== Pdrg1 (p53 and DNA damage-regulated protein 1) in Mus musculus ==

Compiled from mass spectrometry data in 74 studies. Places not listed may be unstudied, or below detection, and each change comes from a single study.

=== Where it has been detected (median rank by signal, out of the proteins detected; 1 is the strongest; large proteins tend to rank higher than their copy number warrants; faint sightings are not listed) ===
  full-grown oocytes; no. 1900 of 4200 (1 study)
  hepatoma cells; no. 2900 of 8600 (1 study)
  pluripotent stem cells; no. 2600 of 7000 (1 study)
  spinal cord stem cell cultures; no. 2800 of 7700 (1 study)
  pancreatic cancer organoids; no. 2500 of 5100 (1 study)
  fetal liver HSPCs; no. 2000 of 3300 (1 study)
  mini-oocytes; no. 2800 of 6000 (1 study)
  ML-1 cells; no. 3100 of 7000 (1 study)
  hematopoietic progenitor cells; no. 3000 of 6600 (1 study)
  BMA3.1A7 cells; no. 2800 of 5500 (1 study)
  small cell lung cancer cells; no. 3000 of 5700 (1 study)
  lung adenocarcinoma cells; no. 3100 of 5500 (1 study)
  embryonic stem cells; no. 3100 of 5900 (10 studies, middle half 2500 to 3700)
  spermatocytes; no. 3500 of 7000 (1 study)
  immortalized bone marrow-derived macrophages; no. 3400 of 6300 (1 study)
  B16-F10 cells; no. 3900 of 7400 (1 study)
  mast cells; no. 3700 of 6600 (1 study)
  CD8+ T cells; no. 3800 of 7100 (3 studies, 3700 to 4000)
  CD4+ T cells; no. 3600 of 6100 (3 studies, 3400 to 5500)
  bone marrow inflammatory monocytes; no. 3800 of 6700 (1 study)
  E0771 cells; no. 3600 of 6000 (1 study)
  lung fibroblasts; no. 4100 of 7100 (1 study)
  NIH-3T3 cells; no. 3800 of 6200 (2 studies, 3700 to 4000)
  spleen; no. 4300 of 7600 (2 studies, 4000 to 4700)
  spermatogonia; no. 4300 of 7300 (1 study)
  Th2 cells; no. 4300 of 7200 (2 studies, 4200 to 4400)
  T cells; no. 4400 of 7400 (1 study)
  Hepa 1-6 cells; no. 4100 of 6100 (2 studies, 3000 to 5100)
  embryo head; no. 4500 of 7400 (1 study)
  neuroblastoma tumor; no. 4800 of 8200 (2 studies, 3500 to 6100)
  ovary; no. 4700 of 7900 (1 study)
  embryonic fibroblasts; no. 4900 of 8300 (4 studies, 3800 to 6100)
  posterior presomitic mesoderm; no. 4800 of 7800 (1 study)
  RAW264.7 cells; no. 4300 of 6200 (1 study)
  liver; no. 4500 of 6800 (8 studies, middle half 3700 to 5300)
  lymph node T cells; no. 4600 of 7000 (1 study)
  anterior presomitic mesoderm; no. 4900 of 7800 (1 study)
  somites; no. 5000 of 7800 (1 study)
  cultured microglia; no. 4700 of 7000 (1 study)
  pancreatic cancer cells; no. 4800 of 7100 (1 study)
  activated B cells; no. 5100 of 7800 (2 studies, 4800 to 5400)
  BV-2 cells; no. 5200 of 8100 (1 study)
  B cells; no. 5100 of 7500 (1 study)
  pancreas; no. 5400 of 7900 (1 study)
  blood progenitor cells; no. 5600 of 8300 (1 study)
  kidney; no. 6000 of 9200 (2 studies, 5300 to 6700)
  brain; no. 7000 of 11000 (1 study)

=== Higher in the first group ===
  CD19+ B cells sorted from lymph nodes of adult C57BL/6 mice; LPS and IL-4 (24 h) vs naive: 1.5x (n=3)
  B cells purified from lymph nodes of adult C57BL/6 mice; anti-IgM (40 h) vs naive: 1.5x (n=3)
  B cells purified from lymph nodes of adult C57BL/6 mice; anti-IgM + anti-CD40 (40 h) vs naive: 1.7x (n=3)
  mouse CD8 T cells activated and expanded in culture for 8 days; SGC-0946 vs DMSO: 2x (n=4)
  mouse E14Tg2a embryonic stem cells; epiblast-like stem cells (72 h) vs 2iL ground state: 1.6x (n=3)
  immortalized mouse macrophages with CRISPR MARCKS knockout; LPS (6 h) vs untreated, in MARCKS knockout cells: 2.3x (n=3)
  intestinal epithelial cells isolated from the colon of mice; wild-type Citrobacter rodentium infection vs uninfected: 1.5x (n=2)
  cultured primary mouse mast cells; IL-4 vs untreated: 1.9x (n=4)
  cultured primary mouse mast cells; IgE and IL-4 vs untreated: 1.8x (n=4)
  cultured primary mouse mast cells; IL-4 and IL-33 vs untreated: 1.5x (n=4)
  right ventricle of mice; Pkp2 conditional knockout vs control: 1.3x (n=5)
  sorted male germ cells from mouse testis; round spermatids vs late diplotene spermatocytes: 1.9x (n=3)
  subcutaneous white adipose tissue of male C57BL/6J mice; cold (5 °C) vs thermoneutral (30 °C), 3 weeks: 1.6x (n=5)

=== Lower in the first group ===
  splenic follicular B cells from mice, sorted and activated in culture with anti-IgM and IL-4 for 24 h; Myc knockout vs control: 1.8x (n=3)
  membrane fraction of bone marrow cells from INR leukemic mice co-cultured with bone marrow endothelial cells; Compound 27 Elovl1 inhibitor (7 days) vs vehicle: 1.8x (n=3)
  46C mouse embryonic stem cells; 2i + LIF medium vs serum + LIF medium: 1.5x (n=2)
  Lin-negative leukemia stem cells sorted from spleens of leukemic mice; Slc6a6 (TauT) knockout vs wild type: 1.6x (n=5)
  oocyte-like cells (mini-oocytes) induced in culture from mouse embryonic stem cells vs fully grown oocytes collected from ovaries of mice; 4F mini-oocytes (day 21) vs in vivo fully grown oocytes: 1.7x (n=3)
  oocyte-like cells (mini-oocytes) induced in culture from mouse embryonic stem cells vs fully grown oocytes collected from ovaries of mice; 8F mini-oocytes (day 21) vs in vivo fully grown oocytes: 2x (n=3)
  primary hepatocytes isolated from liver of adult male C57BL/6NTac mice and 2D-cultured vs liver of adult male C57BL/6NTac mice; 24 h 2D culture of primary hepatocytes vs whole liver: 1.8x (n=8)
  sorted male germ cells from mouse testis; zygotene vs leptotene spermatocytes: 1.8x (n=3)

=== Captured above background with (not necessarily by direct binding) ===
  immunoprecipitates from mouse DPY30-mAID embryonic stem cells; anti-RNAPII pull-down vs IgG control, DMSO-treated cells: 34x (n=3)
  immunoprecipitates from mouse DPY30-mAID embryonic stem cells; anti-RNAPII pull-down vs IgG control, auxin-treated cells (8 h): 30x (n=3)

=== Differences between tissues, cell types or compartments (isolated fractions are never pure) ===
  mouse neural stem cells; nucleus vs cytosol: 1.9x lower (n=4)